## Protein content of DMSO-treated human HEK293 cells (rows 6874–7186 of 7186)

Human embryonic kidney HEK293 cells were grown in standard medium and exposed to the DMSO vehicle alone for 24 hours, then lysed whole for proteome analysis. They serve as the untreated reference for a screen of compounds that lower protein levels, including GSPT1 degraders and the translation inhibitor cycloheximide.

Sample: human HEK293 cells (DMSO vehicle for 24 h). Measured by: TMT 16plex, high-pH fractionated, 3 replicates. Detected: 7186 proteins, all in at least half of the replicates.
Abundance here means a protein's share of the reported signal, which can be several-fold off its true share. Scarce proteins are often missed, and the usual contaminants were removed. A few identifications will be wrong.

| symbol | protein | abundance (ppm) |
| --- | --- | --- |
| FANCE | Fanconi anemia group E protein | 4.5 |
| ACOX3 | Peroxisomal acyl-coenzyme A oxidase 3 | 4.5 |
| SLC2A3/SLC2A14 | Solute carrier family 2, facilitated glucose transporter member 3 | 4.5 |
| SNX11 | Sorting nexin-11 | 4.5 |
| DTWD1 | tRNA-uridine aminocarboxypropyltransferase 1 | 4.5 |
| SAMD8 | Sphingomyelin synthase-related protein 1 | 4.5 |
| MYO10 | Unconventional myosin-X | 4.5 |
| SLC35B1 | Solute carrier family 35 member B1 | 4.5 |
| ABAT | 4-aminobutyrate aminotransferase, mitochondrial | 4.5 |
| CNOT6L | CCR4-NOT transcription complex subunit 6-like | 4.4 |
| PEX16 | Peroxisomal membrane protein PEX16 | 4.4 |
| P2RX4 | P2X purinoceptor 4 | 4.4 |
| KAT14 | Cysteine-rich protein 2-binding protein | 4.4 |
| TMEM222 | Transmembrane protein 222 | 4.4 |
| MPHOSPH9 | M-phase phosphoprotein 9 | 4.4 |
| POLI | DNA polymerase iota | 4.4 |
| FMN2 | Formin-2 | 4.4 |
| DUSP22 | Dual specificity protein phosphatase 22 | 4.3 |
| SLC41A3 | Solute carrier family 41 member 3 | 4.3 |
| MAOB | Amine oxidase [flavin-containing] B | 4.3 |
| GALNT10 | Polypeptide N-acetylgalactosaminyltransferase 10 | 4.3 |
| RINL | Ras and Rab interactor-like protein | 4.3 |
| PARS2 | Probable proline--tRNA ligase, mitochondrial | 4.3 |
| ARHGEF28 | Rho guanine nucleotide exchange factor 28 | 4.3 |
| DVL3 | Segment polarity protein dishevelled homolog DVL-3 | 4.3 |
| DCUN1D4 | DCN1-like protein 4 | 4.3 |
| ELOVL7 | Very long chain fatty acid elongase 7 | 4.2 |
| SLC30A5 | Proton-coupled zinc antiporter SLC30A5 | 4.2 |
| MCTS2 | Malignant T-cell-amplified sequence 2 | 4.2 |
| SDK1 | Protein sidekick-1 | 4.2 |
| CLIP2 | CAP-Gly domain-containing linker protein 2 | 4.2 |
| ANKS3 | Ankyrin repeat and SAM domain-containing protein 3 | 4.2 |
| ZBTB11 | Zinc finger and BTB domain-containing protein 11 | 4.2 |
| SNX25 | Sorting nexin-25 | 4.2 |
| SIRT7 | NAD-dependent protein deacetylase sirtuin-7 | 4.2 |
| LDLR | Low-density lipoprotein receptor | 4.2 |
| FBXL12 | F-box/LRR-repeat protein 12 | 4.1 |
| NBEAL2 | Neurobeachin-like protein 2 | 4.1 |
| KDM5B | Lysine-specific demethylase 5B | 4.1 |
| BRK1 | Protein BRICK1 | 4.1 |
| THTPA | Thiamine-triphosphatase | 4.1 |
| BCL9L | B-cell CLL/lymphoma 9-like protein | 4.1 |
| EXOG | Nuclease EXOG, mitochondrial | 4.1 |
| ATG4A | Cysteine protease ATG4A | 4.1 |
| MTERF2 | Transcription termination factor 2, mitochondrial | 4.1 |
| KBTBD8 | Kelch repeat and BTB domain-containing protein 8 | 4.1 |
| CIB1 | Calcium and integrin-binding protein 1 | 4.1 |
| ZSCAN26/ZSCAN23 | Zinc finger and SCAN domain-containing protein 26 | 4 |
| METTL26 | Methyltransferase-like 26 | 4 |
| DGAT1 | Diacylglycerol O-acyltransferase 1 | 4 |
| RBL2 | Retinoblastoma-like protein 2 | 4 |
| CDK19 | Cyclin-dependent kinase 19 | 4 |
| CES3 | Carboxylesterase 3 | 4 |
| PEX11A | Peroxisomal membrane protein 11A | 4 |
| EVI5L | EVI5-like protein | 4 |
| SUMF1 | Formylglycine-generating enzyme | 4 |
| NABP2 | SOSS complex subunit B1 | 4 |
| ULBP1 | UL16-binding protein 1 | 4 |
| ERICH5 | Glutamate-rich protein 5 | 3.9 |
| MAP3K21 | Mitogen-activated protein kinase kinase kinase 21 | 3.9 |
| LTBP1 | Latent-transforming growth factor beta-binding protein 1 | 3.9 |
| ARHGAP10 | Rho GTPase-activating protein 10 | 3.9 |
| BBX | HMG box transcription factor BBX | 3.9 |
| FKRP | Ribitol 5-phosphate transferase FKRP | 3.9 |
| ADIPOR1 | Adiponectin receptor protein 1 | 3.9 |
| TANGO2 | Transport and Golgi organization protein 2 homolog | 3.9 |
| TMEM50B | Transmembrane protein 50B | 3.9 |
| DRAM2 | DNA damage-regulated autophagy modulator protein 2 | 3.9 |
| MYSM1 | Deubiquitinase MYSM1 | 3.9 |
| ADAM15 | Disintegrin and metalloproteinase domain-containing protein 15 | 3.8 |
| ZNF131 | Zinc finger protein 131 | 3.8 |
| SNX15 | Sorting nexin-15 | 3.8 |
| DYRK1B | Dual specificity tyrosine-phosphorylation-regulated kinase 1B | 3.8 |
| TUSC2 | Tumor suppressor candidate 2 | 3.8 |
| FHOD3 | FH1/FH2 domain-containing protein 3 | 3.8 |
| AP3M2 | AP-3 complex subunit mu-2 | 3.8 |
| CARD10 | Caspase recruitment domain-containing protein 10 | 3.8 |
| TMEM126B | Complex I assembly factor TMEM126B, mitochondrial | 3.7 |
| STEAP2 | Metalloreductase STEAP2 | 3.7 |
| MRPS14 | Small ribosomal subunit protein uS14m | 3.7 |
| RPP21 | Ribonuclease P protein subunit p21 | 3.7 |
| PXDN | Peroxidasin homolog | 3.7 |
| TEAD1/TEAD4 | Transcriptional enhancer factor TEF-1 | 3.7 |
| AP4S1 | AP-4 complex subunit sigma-1 | 3.7 |
| PARP16 | Protein mono-ADP-ribosyltransferase PARP16 | 3.6 |
| PMF1 | Polyamine-modulated factor 1 | 3.6 |
| AMMECR1 | Nuclear protein AMMECR1 | 3.6 |
| KIAA1549 | UPF0606 protein KIAA1549 | 3.6 |
| BRWD3 | Bromodomain and WD repeat-containing protein 3 | 3.6 |
| ALG10/ALG10B | Dol-P-Glc:Glc(2)Man(9)GlcNAc(2)-PP-Dol alpha-1,2-glucosyltransferase | 3.6 |
| CCDC166 | Coiled-coil domain-containing protein 166 | 3.6 |
| ZNF277 | Zinc finger protein 277 | 3.6 |
| CYP2U1 | Cytochrome P450 2U1 | 3.6 |
| ZNF581 | Zinc finger protein 581 | 3.5 |
| CDK2AP1/CDK2AP2 | Cyclin-dependent kinase 2-associated protein 1 | 3.5 |
| SLFN5 | Schlafen family member 5 | 3.5 |
| GOLT1B | Vesicle transport protein GOT1B | 3.5 |
| PALD1 | Paladin | 3.5 |
| EHBP1L1 | EH domain-binding protein 1-like protein 1 | 3.4 |
| CSNK1G3 | Casein kinase I isoform gamma-3 | 3.4 |
| ZNF691 | Zinc finger protein 691 | 3.4 |
| FZD6 | Frizzled-6 | 3.4 |
| INTS6L | Integrator complex subunit 6-like | 3.4 |
| TIMM8A | Mitochondrial import inner membrane translocase subunit Tim8 A | 3.4 |
| REEP2 | Receptor expression-enhancing protein 2 | 3.4 |
| F2RL1 | Proteinase-activated receptor 2 | 3.4 |
| TTC14 | Tetratricopeptide repeat protein 14 | 3.4 |
| NME4 | Nucleoside diphosphate kinase, mitochondrial | 3.4 |
| NEBL | Nebulette | 3.3 |
| SLC25A32 | Solute carrier family 25 member 32 | 3.3 |
| SSX2IP | Afadin- and alpha-actinin-binding protein | 3.3 |
| PEX26 | Peroxisome assembly protein 26 | 3.3 |
| HCFC2 | Host cell factor 2 | 3.3 |
| RAD54B | DNA repair and recombination protein RAD54B | 3.3 |
| MON1A | Vacuolar fusion protein MON1 homolog A | 3.3 |
| CDK14 | Cyclin-dependent kinase 14 | 3.3 |
| USP32 | Ubiquitin carboxyl-terminal hydrolase 32 | 3.3 |
| USP40 | Ubiquitin carboxyl-terminal hydrolase 40 | 3.3 |
| RNF146 | E3 ubiquitin-protein ligase RNF146 | 3.3 |
| HOXB4 | Homeobox protein Hox-B4 | 3.3 |
| THEM4 | Acyl-coenzyme A thioesterase THEM4 | 3.3 |
| RAB28 | Ras-related protein Rab-28 | 3.2 |
| FOXO1 | Forkhead box protein O1 | 3.2 |
| SLC35F1 | Solute carrier family 35 member F1 | 3.2 |
| STAT6 | Signal transducer and activator of transcription 6 | 3.2 |
| GPAM | Glycerol-3-phosphate acyltransferase 1, mitochondrial | 3.2 |
| PEX13 | Peroxisomal membrane protein PEX13 | 3.1 |
| SNAPC1 | snRNA-activating protein complex subunit 1 | 3.1 |
| SLC25A26 | Mitochondrial S-adenosylmethionine carrier protein | 3.1 |
| C1orf43 | Protein C1orf43 | 3.1 |
| WDR25 | WD repeat-containing protein 25 | 3.1 |
| TRIM37 | E3 ubiquitin-protein ligase TRIM37 | 3.1 |
| MYORG | Myogenesis-regulating glycosidase | 3 |
| TIMM10B | Mitochondrial import inner membrane translocase subunit Tim10 B | 3 |
| RPL22L1 | Ribosomal protein eL22-like | 3 |
| MRPS18C | Small ribosomal subunit protein bS18m | 3 |
| SLC7A2 | Cationic amino acid transporter 2 | 3 |
| FAM83H | Protein FAM83H | 3 |
| FBXL15 | F-box/LRR-repeat protein 15 | 3 |
| TRUB2 | Pseudouridylate synthase TRUB2, mitochondrial | 3 |
| CRIPT | Cysteine-rich PDZ-binding protein | 3 |
| FBXO45 | F-box/SPRY domain-containing protein 1 | 2.9 |
| SLC46A1 | Proton-coupled folate transporter | 2.9 |
| ALKBH1 | Nucleic acid dioxygenase ALKBH1 | 2.9 |
| POLK | DNA polymerase kappa | 2.9 |
| OXSM | 3-oxoacyl-[acyl-carrier-protein] synthase, mitochondrial | 2.9 |
| TULP3/TUB/TULP1 | Tubby-related protein 3 | 2.9 |
| PIP4P2 | Type 2 phosphatidylinositol 4,5-bisphosphate 4-phosphatase | 2.9 |
| PLEKHG1 | Pleckstrin homology domain-containing family G member 1 | 2.9 |
| SERAC1 | Protein SERAC1 | 2.8 |
| PXDC1 | PX domain-containing protein 1 | 2.8 |
| SPPL2B | Signal peptide peptidase-like 2B | 2.8 |
| TMEM14C | Transmembrane protein 14C | 2.8 |
| SZT2 | KICSTOR complex protein SZT2 | 2.8 |
| TAF1B | TATA box-binding protein-associated factor RNA polymerase I subunit B | 2.8 |
| CCNY | Cyclin-Y | 2.8 |
| GRB7 | Growth factor receptor-bound protein 7 | 2.8 |
| CNEP1R1 | Nuclear envelope phosphatase-regulatory subunit 1 | 2.8 |
| TIMM10 | Mitochondrial import inner membrane translocase subunit Tim10 | 2.8 |
| GRAMD4 | GRAM domain-containing protein 4 | 2.8 |
| RBL1 | Retinoblastoma-like protein 1 | 2.8 |
| DCLK2 | Serine/threonine-protein kinase DCLK2 | 2.8 |
| FEM1B | Protein fem-1 homolog B | 2.8 |
| TUBGCP5 | Gamma-tubulin complex component 5 | 2.7 |
| CADPS2 | Calcium-dependent secretion activator 2 | 2.7 |
| ZDHHC18 | Palmitoyltransferase ZDHHC18 | 2.7 |
| IRS1 | Insulin receptor substrate 1 | 2.7 |
| ZFYVE21 | Zinc finger FYVE domain-containing protein 21 | 2.7 |
| LSM11 | U7 snRNA-associated Sm-like protein LSm11 | 2.7 |
| UAP1L1 | UDP-N-acetylhexosamine pyrophosphorylase-like protein 1 | 2.6 |
| ASXL2 | Putative Polycomb group protein ASXL2 | 2.6 |
| AMBRA1 | Activating molecule in BECN1-regulated autophagy protein 1 | 2.6 |
| IFFO1/IFFO2 | Non-homologous end joining factor IFFO1 | 2.6 |
| AASDH | Beta-alanine-activating enzyme | 2.6 |
| HYCC2 | Hyccin 2 | 2.6 |
| GPC1 | Glypican-1 | 2.6 |
| GMEB2 | Glucocorticoid modulatory element-binding protein 2 | 2.6 |
| CRCP | DNA-directed RNA polymerase III subunit RPC9 | 2.6 |
| PRDM15 | PR domain zinc finger protein 15 | 2.6 |
| AZGP1 | Zinc-alpha-2-glycoprotein | 2.6 |
| UBTD2 | Ubiquitin domain-containing protein 2 | 2.6 |
| PNMA1/MOAP1/PNMA5 | Paraneoplastic antigen Ma1 | 2.5 |
| ARHGAP42 | Rho GTPase-activating protein 42 | 2.5 |
| IFT80 | Intraflagellar transport protein 80 homolog | 2.5 |
| SNX33 | Sorting nexin-33 | 2.5 |
| SIPA1L1 | Signal-induced proliferation-associated 1-like protein 1 | 2.5 |
| POSTN | Periostin | 2.5 |
| CYP2S1 | Cytochrome P450 2S1 | 2.4 |
| CAMK2B | Calcium/calmodulin-dependent protein kinase type II subunit beta | 2.4 |
| TMCO3 | Transmembrane and coiled-coil domain-containing protein 3 | 2.4 |
| RWDD3 | RWD domain-containing protein 3 | 2.4 |
| TBC1D25 | TBC1 domain family member 25 | 2.4 |
| SENP8 | Sentrin-specific protease 8 | 2.4 |
| METTL8 | tRNA N(3)-cytidine methyltransferase METTL8, mitochondrial | 2.4 |
| LYSMD3 | LysM and putative peptidoglycan-binding domain-containing protein 3 | 2.4 |
| ATP6V1F | V-type proton ATPase subunit F | 2.3 |
| D2HGDH | D-2-hydroxyglutarate dehydrogenase, mitochondrial | 2.3 |
| DNAJB5 | DnaJ homolog subfamily B member 5 | 2.3 |
| CLN3 | Battenin | 2.3 |
| STYX | Serine/threonine/tyrosine-interacting protein | 2.3 |
| EEF1AKMT2 | EEF1A lysine methyltransferase 2 | 2.2 |
| PSMC3IP | Homologous-pairing protein 2 homolog | 2.2 |
| PHF12 | PHD finger protein 12 | 2.2 |
| FASTKD3 | FAST kinase domain-containing protein 3, mitochondrial | 2.2 |
| NAAA | N-acylethanolamine-hydrolyzing acid amidase | 2.2 |
| ADGRL3 | Adhesion G protein-coupled receptor L3 | 2.2 |
| SLC2A8 | Solute carrier family 2, facilitated glucose transporter member 8 | 2.2 |
| GTDC1 | tRNA-queuosine alpha-mannosyltransferase | 2.2 |
| ZZZ3 | ZZ-type zinc finger-containing protein 3 | 2.1 |
| TMEM87B | Transmembrane protein 87B | 2.1 |
| TTPAL | Alpha-tocopherol transfer protein-like | 2.1 |
| RTN2 | Reticulon-2 | 2 |
| ANKHD1-EIF4EBP3 | ANKHD1-EIF4EBP3 readthrough | 2 |
| SENP7 | Sentrin-specific protease 7 | 2 |
| ZNF483 | Zinc finger protein 483 | 2 |
| SDHAF1 | Succinate dehydrogenase assembly factor 1, mitochondrial | 2 |
| EPHX2 | Bifunctional epoxide hydrolase 2 | 2 |
| KANSL3 | KAT8 regulatory NSL complex subunit 3 | 2 |
| DEF8 | Differentially expressed in FDCP 8 homolog | 2 |
| TMEM62 | Transmembrane protein 62 | 2 |
| JMJD4 | 2-oxoglutarate and iron-dependent oxygenase JMJD4 | 2 |
| RAPGEF5 | Rap guanine nucleotide exchange factor 5 | 1.9 |
| ZNF770 | Zinc finger protein 770 | 1.9 |
| CHD6 | Chromodomain-helicase-DNA-binding protein 6 | 1.9 |
| ABCC10 | ATP-binding cassette sub-family C member 10 | 1.9 |
| ATP7B | Copper-transporting ATPase 2 | 1.9 |
| TP73 | Tumor protein p73 | 1.8 |
| ORMDL3 | ORM1-like protein 3 | 1.8 |
| DYNC2I1 | Cytoplasmic dynein 2 intermediate chain 1 | 1.8 |
| SIM1/SIM2 | Single-minded homolog 1 | 1.8 |
| MTFMT | Methionyl-tRNA formyltransferase, mitochondrial | 1.7 |
| UBASH3B | Ubiquitin-associated and SH3 domain-containing protein B | 1.7 |
| ZHX1 | Zinc fingers and homeoboxes protein 1 | 1.7 |
| ZNF646 | Zinc finger protein 646 | 1.7 |
| CAMKMT | Calmodulin-lysine N-methyltransferase | 1.7 |
| APPBP2 | Amyloid protein-binding protein 2 | 1.6 |
| GLI2 | Zinc finger protein GLI2 | 1.6 |
| MIDEAS | Mitotic deacetylase-associated SANT domain protein | 1.6 |
| APBA3 | Amyloid-beta A4 precursor protein-binding family A member 3 | 1.6 |
| PRXL2B | Prostamide/prostaglandin F synthase | 1.6 |
| PLD1 | Phospholipase D1 | 1.6 |
| CNNM2 | Metal transporter CNNM2 | 1.6 |
| ARMC7 | Armadillo repeat-containing protein 7 | 1.6 |
| BTBD2 | BTB/POZ domain-containing protein 2 | 1.6 |
| TBKBP1 | TANK-binding kinase 1-binding protein 1 | 1.6 |
| EZH1 | Histone-lysine N-methyltransferase EZH1 | 1.6 |
| CEP128 | Centrosomal protein of 128 kDa | 1.6 |
| RWDD2A | RWD domain-containing protein 2A | 1.6 |
| TFAP4 | Transcription factor AP-4 | 1.6 |
| USP1 | Ubiquitin carboxyl-terminal hydrolase 1 | 1.5 |
| DIP2C | Disco-interacting protein 2 homolog C | 1.5 |
| FRS2 | Fibroblast growth factor receptor substrate 2 | 1.5 |
| CDC26 | Anaphase-promoting complex subunit CDC26 | 1.5 |
| SMC1B | Structural maintenance of chromosomes protein 1B | 1.5 |
| LRRC14 | Leucine-rich repeat-containing protein 14 | 1.5 |
| PATZ1 | POZ-, AT hook-, and zinc finger-containing protein 1 | 1.5 |
| ING3 | Inhibitor of growth protein 3 | 1.4 |
| APEX2 | DNA-(apurinic or apyrimidinic site) endonuclease 2 | 1.4 |
| SGO1 | Shugoshin 1 | 1.4 |
| SBF2 | Myotubularin-related protein 13 | 1.4 |
| DNLZ | DNL-type zinc finger protein | 1.4 |
| KCTD17 | BTB/POZ domain-containing protein KCTD17 | 1.4 |
| PLXNA3 | Plexin-A3 | 1.3 |
| PKMYT1 | Membrane-associated tyrosine- and threonine-specific cdc2-inhibitory kinase | 1.3 |
| PLSCR3 | Phospholipid scramblase 3 | 1.2 |
| NFKBIL1 | NF-kappa-B inhibitor-like protein 1 | 1.2 |
| CCDC28A | Coiled-coil domain-containing protein 28A | 1.2 |
| ABRAXAS1 | BRCA1-A complex subunit Abraxas 1 | 1.2 |
| STX11 | Syntaxin-11 | 1.2 |
| PLEKHO2 | Pleckstrin homology domain-containing family O member 2 | 1.2 |
| FAM118A | Protein FAM118A | 1.2 |
| POP5 | Ribonuclease P/MRP protein subunit POP5 | 1.2 |
| XRCC3 | DNA repair protein XRCC3 | 1.1 |
| FMNL1 | Formin-like protein 1 | 1.1 |
| EEF1AKMT1 | EEF1A lysine methyltransferase 1 | 1.1 |
| MMACHC | Cyanocobalamin reductase / alkylcobalamin dealkylase | 1.1 |
| METTL25 | Probable methyltransferase-like protein 25 | 1 |
| COX20 | Cytochrome c oxidase assembly protein COX20, mitochondrial | 1 |
| PCDHGC3 | Protocadherin gamma-C3 | 1 |
| SDK2 | Protein sidekick-2 | 1 |
| CEP89 | Centrosomal protein of 89 kDa | 0.99 |
| MCC | Colorectal mutant cancer protein | 0.99 |
| NFIX | Nuclear factor 1 X-type | 0.96 |
| C19orf25 | UPF0449 protein C19orf25 | 0.92 |
| HGFAC | Hepatocyte growth factor activator serine protease | 0.92 |
| TMEM63A | Mechanosensitive cation channel TMEM63A | 0.91 |
| RPP14 | Ribonuclease P protein subunit p14 | 0.87 |
| GNPTAB | N-acetylglucosamine-1-phosphotransferase subunits alpha/beta | 0.86 |
| ZNF324B/ZNF324 | Zinc finger protein 324B | 0.85 |
| DYNC2I2 | Cytoplasmic dynein 2 intermediate chain 2 | 0.83 |
| VAV3 | Guanine nucleotide exchange factor VAV3 | 0.79 |
| PURG | Purine-rich element-binding protein gamma | 0.78 |
| CDC42BPG | Serine/threonine-protein kinase MRCK gamma | 0.7 |
| SORL1 | Sortilin-related receptor | 0.7 |
| FANCF | Fanconi anemia group F protein | 0.61 |
| OTUD3 | OTU domain-containing protein 3 | 0.58 |
| POLL | DNA polymerase lambda | 0.58 |
| MUS81 | Structure-specific endonuclease subunit MUS81 | 0.55 |
| ARG1 | Arginase-1 | 0.54 |
| DSTYK | Dual serine/threonine and tyrosine protein kinase | 0.51 |
| XPR1 | Solute carrier family 53 member 1 | 0.51 |
| TPGS1 | Tubulin polyglutamylase complex subunit 1 | 0.45 |
| MTBP | Mdm2-binding protein | 0.45 |
| RAP2A | Ras-related protein Rap-2a | 0.43 |
| PBLD | Phenazine biosynthesis-like domain-containing protein | 0.39 |
| MBTPS1 | Membrane-bound transcription factor site-1 protease | 0.38 |
| CHCHD5 | Coiled-coil-helix-coiled-coil-helix domain-containing protein 5 | 0.35 |
| TADA2B | Transcriptional adapter 2-beta | 0.34 |
| UBTD1 | Ubiquitin domain-containing protein 1 | 0.3 |
| ERCC8 | DNA excision repair protein ERCC-8 | 0.27 |
| FAT4 | Protocadherin Fat 4 | 0.26 |
| TMEM50A | Transmembrane protein 50A | 0.21 |
| FEZ2 | Fasciculation and elongation protein zeta-2 | 0.2 |